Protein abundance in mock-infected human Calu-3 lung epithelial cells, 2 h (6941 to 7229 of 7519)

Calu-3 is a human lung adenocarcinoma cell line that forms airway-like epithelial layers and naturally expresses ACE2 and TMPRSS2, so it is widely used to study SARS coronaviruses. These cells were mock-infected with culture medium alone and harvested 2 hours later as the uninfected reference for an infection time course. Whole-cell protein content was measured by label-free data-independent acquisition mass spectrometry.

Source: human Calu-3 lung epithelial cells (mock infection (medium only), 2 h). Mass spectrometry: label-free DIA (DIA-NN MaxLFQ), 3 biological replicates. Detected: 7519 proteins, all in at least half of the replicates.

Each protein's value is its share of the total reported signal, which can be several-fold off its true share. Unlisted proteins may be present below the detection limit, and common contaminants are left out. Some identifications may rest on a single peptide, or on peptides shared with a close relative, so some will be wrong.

| rank | gene | protein id | protein | abundance (ppm) | seen in |
| --- | --- | --- | --- | --- | --- |
| 6941 | AMMECR1L | Q6DCA0 | AMMECR1-like protein | 4.1 | 3/3 |
| 6942 | IFT57 | Q9NWB7 | Intraflagellar transport protein 57 homolog | 4.1 | 3/3 |
| 6943 | DEF8 | Q6ZN54 | Differentially expressed in FDCP 8 homolog | 4.1 | 3/3 |
| 6944 | POP7 | O75817 | Ribonuclease P protein subunit p20 | 4.1 | 3/3 |
| 6945 | GXYLT1 | Q4G148 | Glucoside xylosyltransferase 1 | 4.1 | 3/3 |
| 6946 | TRAF3IP1 | Q8TDR0 | TRAF3-interacting protein 1 | 4.1 | 3/3 |
| 6947 | GTPBP8 | Q8N3Z3 | GTP-binding protein 8 | 4.1 | 3/3 |
| 6948 | WWC3 | Q9ULE0 | Protein WWC3 | 4.1 | 3/3 |
| 6949 | PON3 | Q15166 | Serum paraoxonase/lactonase 3 | 4.1 | 2/3 |
| 6950 | USP32 | Q8NFA0 | Ubiquitin carboxyl-terminal hydrolase 32 | 4.1 | 3/3 |
| 6951 | TMEM38A | Q9H6F2 | Trimeric intracellular cation channel type A | 4.1 | 3/3 |
| 6952 | MYBPC1 | Q00872 | Myosin-binding protein C, slow-type | 4.1 | 2/3 |
| 6953 | AMIGO2 | Q86SJ2 | Amphoterin-induced protein 2 | 4.1 | 3/3 |
| 6954 | TMC6 | Q7Z403 | Transmembrane channel-like protein 6 | 4 | 3/3 |
| 6955 | IRF5 | Q13568 | Interferon regulatory factor 5 | 4 | 3/3 |
| 6956 | KIF15 | Q9NS87 | Kinesin-like protein KIF15 | 4 | 2/3 |
| 6957 | ASPHD1 | Q5U4P2 | Aspartate beta-hydroxylase domain-containing protein 1 | 4 | 3/3 |
| 6958 | HERC6 | Q8IVU3 | Probable E3 ubiquitin-protein ligase HERC6 | 4 | 3/3 |
| 6959 | RAB38 | P57729 | Ras-related protein Rab-38 | 4 | 2/3 |
| 6960 | GJC1 | P36383 | Gap junction gamma-1 protein | 4 | 3/3 |
| 6961 | STIM2 | Q9P246 | Stromal interaction molecule 2 | 4 | 3/3 |
| 6962 | RNF141 | Q8WVD5 | RING finger protein 141 | 4 | 2/3 |
| 6963 | TFAP4 | Q01664 | Transcription factor AP-4 | 4 | 3/3 |
| 6964 | WASHC2C | Q9Y4E1 | WASH complex subunit 2C | 4 | 3/3 |
| 6965 | SLC25A25 | Q6KCM7 | Mitochondrial adenyl nucleotide antiporter SLC25A25 | 4 | 3/3 |
| 6966 | SIPA1L1 | O43166 | Signal-induced proliferation-associated 1-like protein 1 | 4 | 3/3 |
| 6967 | PGAP4 | Q9BRR3 | GPI-N-acetylgalactosamine transferase PGAP4 | 4 | 3/3 |
| 6968 | CENPN | Q96H22 | Centromere protein N | 4 | 3/3 |
| 6969 | PSEN2 | P49810 | Presenilin-2 | 4 | 3/3 |
| 6970 | PROCR | Q9UNN8 | Endothelial protein C receptor | 4 | 3/3 |
| 6971 | IQSEC2 | Q5JU85 | IQ motif and SEC7 domain-containing protein 2 | 4 | 3/3 |
| 6972 | TASP1 | Q9H6P5 | Threonine aspartase 1 | 4 | 3/3 |
| 6973 | CEP44 | Q9C0F1 | Centrosomal protein of 44 kDa | 4 | 3/3 |
| 6974 | ZMYM1 | Q5SVZ6 | Zinc finger MYM-type protein 1 | 4 | 3/3 |
| 6975 | RSAD2 | Q8WXG1 | S-adenosylmethionine-dependent nucleotide dehydratase RSAD2 | 4 | 3/3 |
| 6976 | SLC50A1 | Q9BRV3 | Sugar transporter SWEET1 | 4 | 3/3 |
| 6977 | GPN2 | Q9H9Y4 | GPN-loop GTPase 2 | 4 | 2/3 |
| 6978 | PANK2 | Q9BZ23 | Pantothenate kinase 2, mitochondrial | 3.9 | 3/3 |
| 6979 | PUS10 | Q3MIT2 | tRNA pseudouridine synthase Pus10 | 3.9 | 3/3 |
| 6980 | HMGN3 | Q15651 | High mobility group nucleosome-binding domain-containing protein 3 | 3.9 | 3/3 |
| 6981 | SNX30 | Q5VWJ9 | Sorting nexin-30 | 3.9 | 3/3 |
| 6982 | KLHDC10 | Q6PID8 | Kelch domain-containing protein 10 | 3.9 | 3/3 |
| 6983 | USP42 | Q9H9J4 | Ubiquitin carboxyl-terminal hydrolase 42 | 3.9 | 3/3 |
| 6984 | MAN2A2 | P49641 | Alpha-mannosidase 2x | 3.9 | 3/3 |
| 6985 | ACTR8 | Q9H981 | Actin-related protein 8 | 3.9 | 3/3 |
| 6986 | KCNK5 | O95279 | Potassium channel subfamily K member 5 | 3.9 | 3/3 |
| 6987 | CDK19 | Q9BWU1 | Cyclin-dependent kinase 19 | 3.9 | 3/3 |
| 6988 | KMT2B | Q9UMN6 | Histone-lysine N-methyltransferase 2B | 3.9 | 3/3 |
| 6989 | FNBP1 | Q96RU3 | Formin-binding protein 1 | 3.9 | 3/3 |
| 6990 | MITF | O75030 | Microphthalmia-associated transcription factor | 3.9 | 2/3 |
| 6991 | KDM6A | O15550 | Lysine-specific demethylase 6A | 3.9 | 3/3 |
| 6992 | SELENON | Q9NZV5 | Selenoprotein N | 3.9 | 2/3 |
| 6993 | CLK2 | P49760 | Dual specificity protein kinase CLK2 | 3.9 | 3/3 |
| 6994 | ATP13A4 | Q4VNC1 | Probable cation-transporting ATPase 13A4 | 3.9 | 3/3 |
| 6995 | ZDHHC1 | I3L202 | Palmitoyltransferase | 3.9 | 3/3 |
| 6996 | RNPC3 | Q96LT9 | RNA-binding region-containing protein 3 | 3.9 | 2/3 |
| 6997 | ATF1 | P18846 | Cyclic AMP-dependent transcription factor ATF-1 | 3.9 | 2/3 |
| 6998 | B4GAT1 | O43505 | Beta-1,4-glucuronyltransferase 1 | 3.9 | 3/3 |
| 6999 | UGT2A3 | Q6UWM9 | UDP-glucuronosyltransferase 2A3 | 3.9 | 2/3 |
| 7000 | FEM1B | Q9UK73 | Protein fem-1 homolog B | 3.9 | 3/3 |
| 7001 | ZDHHC7 | Q9NXF8 | Palmitoyltransferase ZDHHC7 | 3.9 | 2/3 |
| 7002 | PTAR1 | Q7Z6K3 | Protein prenyltransferase alpha subunit repeat-containing protein 1 | 3.9 | 3/3 |
| 7003 | ATP11C | Q8NB49 | Phospholipid-transporting ATPase IG | 3.9 | 2/3 |
| 7004 | SLC39A6 | Q13433 | Zinc transporter ZIP6 | 3.8 | 2/3 |
| 7005 | SDK1 | Q7Z5N4 | Protein sidekick-1 | 3.8 | 3/3 |
| 7006 | MARF1 | Q9Y4F3 | Meiosis regulator and mRNA stability factor 1 | 3.8 | 3/3 |
| 7007 | INPP5A | Q14642 | Inositol polyphosphate-5-phosphatase A | 3.8 | 3/3 |
| 7008 | HSP90AA2P | Q14568 | Heat shock protein HSP 90-alpha A2 | 3.8 | 3/3 |
| 7009 | HERC2 | O95714 | E3 ubiquitin-protein ligase HERC2 | 3.8 | 3/3 |
| 7010 | SETD1B | Q9UPS6 | Histone-lysine N-methyltransferase SETD1B | 3.8 | 3/3 |
| 7011 | TTC7A | Q9ULT0 | Tetratricopeptide repeat protein 7A | 3.8 | 3/3 |
| 7012 | DUSP4 | Q13115 | Dual specificity protein phosphatase 4 | 3.8 | 2/3 |
| 7013 | VNN1 | O95497 | Pantetheinase | 3.8 | 3/3 |
| 7014 | FXN | Q16595 | Frataxin, mitochondrial | 3.8 | 3/3 |
| 7015 | CARD8 | Q9Y2G2 | Caspase recruitment domain-containing protein 8 | 3.8 | 3/3 |
| 7016 | NTAN1 | Q96AB6 | Protein N-terminal asparagine amidohydrolase | 3.8 | 2/3 |
| 7017 | DTD2 | Q96FN9 | D-aminoacyl-tRNA deacylase 2 | 3.8 | 2/3 |
| 7018 | ZNF652 | Q9Y2D9 | Zinc finger protein 652 | 3.8 | 3/3 |
| 7019 | BRPF3 | Q9ULD4 | Bromodomain and PHD finger-containing protein 3 | 3.8 | 3/3 |
| 7020 | TFCP2L1 | Q9NZI6 | Transcription factor CP2-like protein 1 | 3.8 | 3/3 |
| 7021 | ULK3 | Q6PHR2 | Serine/threonine-protein kinase ULK3 | 3.8 | 3/3 |
| 7022 | LGR4 | Q9BXB1 | Leucine-rich repeat-containing G-protein coupled receptor 4 | 3.8 | 3/3 |
| 7023 | MYORG | Q6NSJ0 | Myogenesis-regulating glycosidase | 3.8 | 2/3 |
| 7024 | CHD6 | Q8TD26 | Chromodomain-helicase-DNA-binding protein 6 | 3.8 | 3/3 |
| 7025 | NADK | O95544 | NAD kinase | 3.8 | 3/3 |
| 7026 | EMP3 | P54852 | Epithelial membrane protein 3 | 3.8 | 3/3 |
| 7027 | PDCD7 | Q8N8D1 | Programmed cell death protein 7 | 3.8 | 3/3 |
| 7028 | AMZ2 | Q86W34 | Archaemetzincin-2 | 3.7 | 3/3 |
| 7029 | MTERF3 | Q96E29 | Transcription termination factor 3, mitochondrial | 3.7 | 3/3 |
| 7030 | MAZ | P56270 | Myc-associated zinc finger protein | 3.7 | 3/3 |
| 7031 | ACTN3 | Q08043 | Alpha-actinin-3 | 3.7 | 3/3 |
| 7032 | WRAP73 | Q9P2S5 | WD repeat-containing protein WRAP73 | 3.7 | 3/3 |
| 7033 | DHRS1 | Q96LJ7 | Dehydrogenase/reductase SDR family member 1 | 3.7 | 3/3 |
| 7034 | USP9Y | O00507 | Ubiquitin carboxyl-terminal hydrolase 9Y | 3.7 | 2/3 |
| 7035 | PLEKHH3 | Q7Z736 | Pleckstrin homology domain-containing family H member 3 | 3.7 | 3/3 |
| 7036 | KIAA1549L | H0YDE5 | UPF0606 protein KIAA1549L | 3.7 | 2/3 |
| 7037 | IQSEC1 | Q6DN90 | IQ motif and SEC7 domain-containing protein 1 | 3.7 | 3/3 |
| 7038 | MLF1 | P58340 | Myeloid leukemia factor 1 | 3.7 | 3/3 |
| 7039 | MAPK11 | Q15759 | Mitogen-activated protein kinase 11 | 3.7 | 3/3 |
| 7040 | OSTM1 | Q86WC4 | Osteopetrosis-associated transmembrane protein 1 | 3.7 | 3/3 |
| 7041 | IGFBP5 | P24593 | Insulin-like growth factor-binding protein 5 | 3.7 | 3/3 |
| 7042 | DUSP10 | Q9Y6W6 | Dual specificity protein phosphatase 10 | 3.7 | 2/3 |
| 7043 | FZD6 | O60353 | Frizzled-6 | 3.6 | 2/3 |
| 7044 | MTNAP1 | Q9BSJ5 | Mitochondrial nucleoid-associated protein 1 | 3.6 | 3/3 |
| 7045 | ARID4A | P29374 | AT-rich interactive domain-containing protein 4A | 3.6 | 3/3 |
| 7046 | SLC35B3 | Q9H1N7 | Adenosine 3'-phospho 5'-phosphosulfate transporter 2 | 3.6 | 3/3 |
| 7047 | POLR2M | Q6EEV4 | DNA-directed RNA polymerase II subunit GRINL1A, isoforms 4/5 | 3.6 | 3/3 |
| 7048 | SHC4 | Q6S5L8 | SHC-transforming protein 4 | 3.6 | 2/3 |
| 7049 | PCMTD2 | Q9NV79 | Protein-L-isoaspartate O-methyltransferase domain-containing protein 2 | 3.6 | 3/3 |
| 7050 | RXRA | P19793 | Retinoic acid receptor RXR-alpha | 3.6 | 3/3 |
| 7051 | BARD1 | Q99728 | BRCA1-associated RING domain protein 1 | 3.6 | 2/3 |
| 7052 | KCTD9 | Q7L273 | BTB/POZ domain-containing protein KCTD9 | 3.6 | 2/3 |
| 7053 | ATG2B | Q96BY7 | Autophagy-related protein 2 homolog B | 3.6 | 3/3 |
| 7054 | TGFB2 | P61812 | Transforming growth factor beta-2 proprotein | 3.6 | 3/3 |
| 7055 | GPBP1 | Q86WP2 | Vasculin | 3.6 | 3/3 |
| 7056 | DHX40 | Q8IX18 | Probable ATP-dependent RNA helicase DHX40 | 3.6 | 3/3 |
| 7057 | TRIM41 | Q8WV44 | E3 ubiquitin-protein ligase TRIM41 | 3.6 | 3/3 |
| 7058 | AEBP2 | Q6ZN18 | Zinc finger protein AEBP2 | 3.6 | 2/3 |
| 7059 | PODXL | O00592 | Podocalyxin | 3.6 | 3/3 |
| 7060 | IRF2 | P14316 | Interferon regulatory factor 2 | 3.6 | 3/3 |
| 7061 | NAB1 | Q13506 | NGFI-A-binding protein 1 | 3.6 | 2/3 |
| 7062 | LRRC8E | Q6NSJ5 | Volume-regulated anion channel subunit LRRC8E | 3.6 | 3/3 |
| 7063 | SH3BP1 | Q9Y3L3 | SH3 domain-binding protein 1 | 3.6 | 3/3 |
| 7064 | ZNF280C | Q8ND82 | Zinc finger protein 280C | 3.6 | 3/3 |
| 7065 | NDFIP2 | Q9NV92 | NEDD4 family-interacting protein 2 | 3.6 | 3/3 |
| 7066 | PLTP | P55058 | Phospholipid transfer protein | 3.6 | 3/3 |
| 7067 | FIG4 | Q92562 | Polyphosphoinositide phosphatase | 3.5 | 3/3 |
| 7068 | TECPR2 | O15040 | Tectonin beta-propeller repeat-containing protein 2 | 3.5 | 3/3 |
| 7069 | PLCB2 | Q00722 | 1-phosphatidylinositol 4,5-bisphosphate phosphodiesterase beta-2 | 3.5 | 3/3 |
| 7070 | DKK1 | O94907 | Dickkopf-related protein 1 | 3.5 | 2/3 |
| 7071 | PEX26 | Q7Z412 | Peroxisome assembly protein 26 | 3.5 | 3/3 |
| 7072 | MTRF1L | Q9UGC7 | Peptide chain release factor 1-like, mitochondrial | 3.5 | 3/3 |
| 7073 | NAA38 | Q9BRA0 | N-alpha-acetyltransferase 38, NatC auxiliary subunit | 3.5 | 2/3 |
| 7074 | RCCD1 | A6NED2 | RCC1 domain-containing protein 1 | 3.5 | 3/3 |
| 7075 | TUT4 | Q5TAX3 | Terminal uridylyltransferase 4 | 3.5 | 3/3 |
| 7076 | B4GALT5 | O43286 | Beta-1,4-galactosyltransferase 5 | 3.5 | 3/3 |
| 7077 | FYN | P06241 | Tyrosine-protein kinase Fyn | 3.5 | 3/3 |
| 7078 | PLEKHN1 | Q494U1 | Pleckstrin homology domain-containing family N member 1 | 3.5 | 3/3 |
| 7079 | GRPEL2 | Q8TAA5 | GrpE protein homolog 2, mitochondrial | 3.5 | 3/3 |
| 7080 | PSD3 | Q9NYI0 | PH and SEC7 domain-containing protein 3 | 3.5 | 2/3 |
| 7081 | RBL2 | Q08999 | Retinoblastoma-like protein 2 | 3.5 | 3/3 |
| 7082 | ONECUT3 | O60422 | One cut domain family member 3 | 3.5 | 3/3 |
| 7083 | TC2N | Q8N9U0 | Tandem C2 domains nuclear protein | 3.5 | 3/3 |
| 7084 | SETX | Q7Z333 | Probable helicase senataxin | 3.5 | 3/3 |
| 7085 | NXT2 | Q9NPJ8 | NTF2-related export protein 2 | 3.5 | 3/3 |
| 7086 | CHTF8 | P0CG13 | Chromosome transmission fidelity protein 8 homolog | 3.5 | 3/3 |
| 7087 | F8A1 | P23610 | 40-kDa huntingtin-associated protein | 3.5 | 3/3 |
| 7088 | TTC21B | Q7Z4L5 | Tetratricopeptide repeat protein 21B | 3.5 | 3/3 |
| 7089 | PRR14 | Q9BWN1 | Proline-rich protein 14 | 3.5 | 3/3 |
| 7090 | MINDY1 | Q8N5J2 | Ubiquitin carboxyl-terminal hydrolase MINDY-1 | 3.4 | 3/3 |
| 7091 | RAD54L2 | Q9Y4B4 | Helicase ARIP4 | 3.4 | 3/3 |
| 7092 | CCNG1 | P51959 | Cyclin-G1 | 3.4 | 3/3 |
| 7093 | AVEN | Q9NQS1 | Cell death regulator Aven | 3.4 | 3/3 |
| 7094 | HEATR6 | Q6AI08 | HEAT repeat-containing protein 6 | 3.4 | 3/3 |
| 7095 | TRIM4 | Q9C037 | E3 ubiquitin-protein ligase TRIM4 | 3.4 | 3/3 |
| 7096 | DTNBP1 | Q96EV8 | Dysbindin | 3.4 | 2/3 |
| 7097 | RNPEPL1 | Q9HAU8 | Aminopeptidase RNPEPL1 | 3.4 | 3/3 |
| 7098 | KRTCAP3 | Q53RY4 | Keratinocyte-associated protein 3 | 3.4 | 3/3 |
| 7099 | CT83 | Q5H943 | Kita-kyushu lung cancer antigen 1 | 3.4 | 3/3 |
| 7100 | DENND4B | O75064 | DENN domain-containing protein 4B | 3.4 | 2/3 |
| 7101 | RMDN2 | Q96LZ7 | Regulator of microtubule dynamics protein 2 | 3.4 | 2/3 |
| 7102 | SLC25A26 | Q70HW3 | Mitochondrial S-adenosylmethionine carrier protein | 3.4 | 3/3 |
| 7103 | IKZF1 | R9R4D9 | DNA-binding protein Ikaros | 3.4 | 3/3 |
| 7104 | EGR1 | P18146 | Early growth response protein 1 | 3.4 | 3/3 |
| 7105 | G6PC3 | Q9BUM1 | Glucose-6-phosphatase 3 | 3.4 | 2/3 |
| 7106 | S100A9 | P06702 | Protein S100-A9 | 3.4 | 2/3 |
| 7107 | DAB2 | P98082 | Disabled homolog 2 | 3.4 | 3/3 |
| 7108 | DYNLT3 | P51808 | Dynein light chain Tctex-type 3 | 3.3 | 2/3 |
| 7109 | ASNSD1 | Q9NWL6 | Asparagine synthetase domain-containing protein 1 | 3.3 | 3/3 |
| 7110 | PSD4 | Q8NDX1 | PH and SEC7 domain-containing protein 4 | 3.3 | 3/3 |
| 7111 | ATP2A3 | Q93084 | Sarcoplasmic/endoplasmic reticulum calcium ATPase 3 | 3.3 | 3/3 |
| 7112 | BCAS3 | Q9H6U6 | BCAS3 microtubule associated cell migration factor | 3.3 | 2/3 |
| 7113 | TIPIN | Q9BVW5 | TIMELESS-interacting protein | 3.3 | 3/3 |
| 7114 | NXN | Q6DKJ4 | Nucleoredoxin | 3.3 | 3/3 |
| 7115 | HUS1 | O60921 | Checkpoint protein HUS1 | 3.3 | 2/3 |
| 7116 | SLC37A3 | Q8NCC5 | Sugar phosphate exchanger 3 | 3.3 | 3/3 |
| 7117 | FEM1C | Q96JP0 | Protein fem-1 homolog C | 3.3 | 3/3 |
| 7118 | RBBP9 | O75884 | Serine hydrolase RBBP9 | 3.3 | 3/3 |
| 7119 | RTL8A | Q9BWD3 | Retrotransposon Gag-like protein 8A | 3.3 | 2/3 |
| 7120 | LHFPL2 | Q6ZUX7 | LHFPL tetraspan subfamily member 2 protein | 3.3 | 3/3 |
| 7121 | RGP1 | Q92546 | RAB6A-GEF complex partner protein 2 | 3.3 | 3/3 |
| 7122 | PSMG4 | Q5JS54 | Proteasome assembly chaperone 4 | 3.3 | 3/3 |
| 7123 | BAAT | Q14032 | Bile acid-CoA:amino acid N-acyltransferase | 3.3 | 3/3 |
| 7124 | ALG14 | Q96F25 | UDP-N-acetylglucosamine transferase subunit ALG14 | 3.3 | 3/3 |
| 7125 | WASF1 | Q92558 | Actin-binding protein WASF1 | 3.3 | 3/3 |
| 7126 | RAPGEF5 | Q92565 | Rap guanine nucleotide exchange factor 5 | 3.3 | 3/3 |
| 7127 | PATZ1 | Q9HBE1 | POZ-, AT hook-, and zinc finger-containing protein 1 | 3.2 | 2/3 |
| 7128 | TMEM62 | Q0P6H9 | Transmembrane protein 62 | 3.2 | 3/3 |
| 7129 | MLXIP | Q9HAP2 | MLX-interacting protein | 3.2 | 3/3 |
| 7130 | ABHD3 | Q8WU67 | Phospholipase ABHD3 | 3.2 | 3/3 |
| 7131 | CAPN8 | A6NHC0 | Calpain-8 | 3.2 | 3/3 |
| 7132 | TSEN2 | Q8NCE0 | tRNA-splicing endonuclease subunit Sen2 | 3.2 | 2/3 |
| 7133 | VPS13A | Q96RL7 | Intermembrane lipid transfer protein VPS13A | 3.2 | 3/3 |
| 7134 | ALKBH2 | Q6NS38 | DNA oxidative demethylase ALKBH2 | 3.2 | 2/3 |
| 7135 | MYO18B | Q8IUG5 | Unconventional myosin-XVIIIb | 3.2 | 2/3 |
| 7136 | RWDD2B | P57060 | RWD domain-containing protein 2B | 3.2 | 3/3 |
| 7137 | PPCDC | Q96CD2 | Phosphopantothenoylcysteine decarboxylase | 3.2 | 2/3 |
| 7138 | GNA12 | Q03113 | Guanine nucleotide-binding protein subunit alpha-12 | 3.2 | 2/3 |
| 7139 | B3GNT2 | Q9NY97 | N-acetyllactosaminide beta-1,3-N-acetylglucosaminyltransferase 2 | 3.2 | 2/3 |
| 7140 | KAT5 | Q92993 | Histone acetyltransferase KAT5 | 3.2 | 3/3 |
| 7141 | SETMAR | Q53H47 | Histone-lysine N-methyltransferase SETMAR | 3.2 | 3/3 |
| 7142 | CARD6 | Q9BX69 | Caspase recruitment domain-containing protein 6 | 3.2 | 3/3 |
| 7143 | CTDSP1 | Q9GZU7 | Carboxy-terminal domain RNA polymerase II polypeptide A small phosphatase 1 | 3.2 | 2/3 |
| 7144 | ASB6 | Q9NWX5 | Ankyrin repeat and SOCS box protein 6 | 3.2 | 2/3 |
| 7145 | NIPAL3 | Q6P499 | NIPA-like protein 3 | 3.2 | 2/3 |
| 7146 | ZNF8 | P17098 | Zinc finger protein 8 | 3.2 | 2/3 |
| 7147 | RPS4Y2 | Q8TD47 | Small ribosomal subunit protein eS4, Y isoform 2 | 3.2 | 2/3 |
| 7148 | STXBP5 | Q5T5C0 | Syntaxin-binding protein 5 | 3.1 | 2/3 |
| 7149 | WWC1 | Q8IX03 | Protein KIBRA | 3.1 | 3/3 |
| 7150 | KLF4 | O43474 | Krueppel-like factor 4 | 3.1 | 3/3 |
| 7151 | SRF | P11831 | Serum response factor | 3.1 | 3/3 |
| 7152 | INPP5B | P32019 | Type II inositol 1,4,5-trisphosphate 5-phosphatase | 3.1 | 3/3 |
| 7153 | SH3D19 | Q5HYK7 | SH3 domain-containing protein 19 | 3.1 | 3/3 |
| 7154 | TOR2A | Q5JU69 | Torsin-2A | 3.1 | 3/3 |
| 7155 | DGKZ | Q13574 | Diacylglycerol kinase zeta | 3.1 | 3/3 |
| 7156 | SYT13 | Q7L8C5 | Synaptotagmin-13 | 3.1 | 2/3 |
| 7157 | BOD1 | Q96IK1 | Biorientation of chromosomes in cell division protein 1 | 3.1 | 2/3 |
| 7158 | TAF2 | Q6P1X5 | Transcription initiation factor TFIID subunit 2 | 3.1 | 2/3 |
| 7159 | ZDHHC4 | Q9NPG8 | Palmitoyltransferase ZDHHC4 | 3.1 | 3/3 |
| 7160 | PTPRU | Q92729 | Receptor-type tyrosine-protein phosphatase U | 3.1 | 3/3 |
| 7161 | CLCN5 | P51795 | H(+)/Cl(-) exchange transporter 5 | 3.1 | 2/3 |
| 7162 | BBS2 | Q9BXC9 | BBSome complex member BBS2 | 3 | 2/3 |
| 7163 | NFX1 | Q12986 | Transcriptional repressor NF-X1 | 3 | 3/3 |
| 7164 | NKAPD1 | Q6ZUT1 | Uncharacterized protein NKAPD1 | 3 | 3/3 |
| 7165 | THUMPD2 | Q9BTF0 | U6 snRNA (guanine-N(2))-methyltransferase THUMPD2 | 3 | 3/3 |
| 7166 | ZNF618 | Q5T7W0 | Zinc finger protein 618 | 3 | 3/3 |
| 7167 | CINP | Q9BW66 | Cyclin-dependent kinase 2-interacting protein | 3 | 3/3 |
| 7168 | RFXAP | O00287 | Regulatory factor X-associated protein | 3 | 3/3 |
| 7169 | NCOA2 | Q15596 | Nuclear receptor coactivator 2 | 3 | 3/3 |
| 7170 | RAB20 | Q9NX57 | Ras-related protein Rab-20 | 3 | 2/3 |
| 7171 | RLF | Q13129 | Zinc finger protein Rlf | 3 | 3/3 |
| 7172 | WDTC1 | Q8N5D0 | WD and tetratricopeptide repeats protein 1 | 3 | 3/3 |
| 7173 | PIAS1 | O75925 | E3 SUMO-protein ligase PIAS1 | 3 | 3/3 |
| 7174 | ARFRP1 | Q13795 | ADP-ribosylation factor-related protein 1 | 3 | 2/3 |
| 7175 | SRSF8 | Q9BRL6 | Serine/arginine-rich splicing factor 8 | 3 | 3/3 |
| 7176 | FBXO4 | Q9UKT5 | F-box only protein 4 | 3 | 3/3 |
| 7177 | POT1 | Q9NUX5 | Protection of telomeres protein 1 | 3 | 2/3 |
| 7178 | PTPN13 | Q12923 | Tyrosine-protein phosphatase non-receptor type 13 | 2.9 | 3/3 |
| 7179 | MISP3 | Q96FF7 | Uncharacterized protein MISP3 | 2.9 | 2/3 |
| 7180 | FIRRM | Q9NSG2 | FIGNL1-interacting regulator of recombination and mitosis | 2.9 | 3/3 |
| 7181 | MLLT3 | P42568 | Protein AF-9 | 2.9 | 3/3 |
| 7182 | MCRIP2 | Q9BUT9 | MAPK regulated corepressor interacting protein 2 | 2.9 | 3/3 |
| 7183 | FOCAD | Q5VW36 | Focadhesin | 2.9 | 3/3 |
| 7184 | MKRN1 | Q9UHC7 | E3 ubiquitin-protein ligase makorin-1 | 2.9 | 3/3 |
| 7185 | NTN4 | Q9HB63 | Netrin-4 | 2.9 | 3/3 |
| 7186 | ID1 | P41134 | DNA-binding protein inhibitor ID-1 | 2.9 | 3/3 |
| 7187 | TRAPPC6A | O75865 | Trafficking protein particle complex subunit 6A | 2.9 | 2/3 |
| 7188 | WHR1 | P49842 | Winged helix repair factor 1 | 2.9 | 3/3 |
| 7189 | DYNC2LI1 | Q8TCX1 | Cytoplasmic dynein 2 light intermediate chain 1 | 2.9 | 3/3 |
| 7190 | MPV17L2 | Q567V2 | Mpv17-like protein 2 | 2.9 | 3/3 |
| 7191 | SPIN4 | Q56A73 | Spindlin-4 | 2.9 | 2/3 |
| 7192 | TRMT2B | Q96GJ1 | tRNA (uracil-5-)-methyltransferase homolog B | 2.9 | 3/3 |
| 7193 | CLTRN | Q9HBJ8 | Collectrin | 2.8 | 3/3 |
| 7194 | CKAP2L | Q8IYA6 | Cytoskeleton-associated protein 2-like | 2.8 | 3/3 |
| 7195 | SYNJ1 | O43426 | Synaptojanin-1 | 2.8 | 3/3 |
| 7196 | BUB1 | O43683 | Mitotic checkpoint serine/threonine-protein kinase BUB1 | 2.8 | 3/3 |
| 7197 | SSH1 | Q8WYL5 | Protein phosphatase Slingshot homolog 1 | 2.8 | 3/3 |
| 7198 | CCDC92 | Q53HC0 | Coiled-coil domain-containing protein 92 | 2.8 | 3/3 |
| 7199 | RAB3A | P20336 | Ras-related protein Rab-3A | 2.8 | 3/3 |
| 7200 | MAP3K6 | O95382 | Mitogen-activated protein kinase kinase kinase 6 | 2.8 | 3/3 |
| 7201 | VWA5A | O00534 | von Willebrand factor A domain-containing protein 5A | 2.8 | 2/3 |
| 7202 | IPMK | Q8NFU5 | Inositol polyphosphate multikinase | 2.8 | 3/3 |
| 7203 | KANK2 | Q63ZY3 | KN motif and ankyrin repeat domain-containing protein 2 | 2.8 | 3/3 |
| 7204 | DPF1 | Q92782 | Zinc finger protein neuro-d4 | 2.8 | 2/3 |
| 7205 | WRN | Q14191 | Bifunctional 3'-5' exonuclease/ATP-dependent helicase WRN | 2.8 | 3/3 |
| 7206 | SGMS2 | Q8NHU3 | Phosphatidylcholine:ceramide cholinephosphotransferase 2 | 2.8 | 2/3 |
| 7207 | PYURF | Q96I23 | Protein preY, mitochondrial | 2.8 | 2/3 |
| 7208 | CARD10 | Q9BWT7 | Caspase recruitment domain-containing protein 10 | 2.8 | 2/3 |
| 7209 | ZDHHC9 | Q9Y397 | Palmitoyltransferase ZDHHC9 | 2.8 | 2/3 |
| 7210 | THAP4 | Q8WY91 | Peroxynitrite isomerase THAP4 | 2.8 | 3/3 |
| 7211 | SMIM19 | Q96E16 | Small integral membrane protein 19 | 2.8 | 2/3 |
| 7212 | FAM117B | Q6P1L5 | Protein FAM117B | 2.8 | 2/3 |
| 7213 | IRS2 | Q9Y4H2 | Insulin receptor substrate 2 | 2.8 | 3/3 |
| 7214 | ABCC5 | O15440 | ATP-binding cassette sub-family C member 5 | 2.8 | 2/3 |
| 7215 | PCDH7 | O60245 | Protocadherin-7 | 2.7 | 3/3 |
| 7216 | TFPT | P0C1Z6 | TCF3 fusion partner | 2.7 | 2/3 |
| 7217 | BRWD1 | Q9NSI6 | Bromodomain and WD repeat-containing protein 1 | 2.7 | 3/3 |
| 7218 | SLC19A2 | O60779 | Thiamine transporter 1 | 2.7 | 3/3 |
| 7219 | BRF2 | Q9HAW0 | Transcription factor IIIB 50 kDa subunit | 2.7 | 3/3 |
| 7220 | CCDC102A | Q96A19 | Coiled-coil domain-containing protein 102A | 2.7 | 2/3 |
| 7221 | ROGDI | Q9GZN7 | Protein rogdi homolog | 2.7 | 3/3 |
| 7222 | BICRA | Q9NZM4 | BRD4-interacting chromatin-remodeling complex-associated protein | 2.7 | 3/3 |
| 7223 | RLIM | Q9NVW2 | E3 ubiquitin-protein ligase RLIM | 2.7 | 2/3 |
| 7224 | DUSP11 | O75319 | RNA/RNP complex-1-interacting phosphatase | 2.7 | 2/3 |
| 7225 | BICD1 | Q96G01 | Protein bicaudal D homolog 1 | 2.7 | 2/3 |
| 7226 | NEK4 | P51957 | Serine/threonine-protein kinase Nek4 | 2.7 | 3/3 |
| 7227 | SAYSD1 | Q9NPB0 | SAYSvFN domain-containing protein 1 | 2.7 | 2/3 |
| 7228 | RHBDF1 | Q96CC6 | Inactive rhomboid protein 1 | 2.7 | 2/3 |
| 7229 | CRTC3 | Q6UUV7 | CREB-regulated transcription coactivator 3 | 2.7 | 2/3 |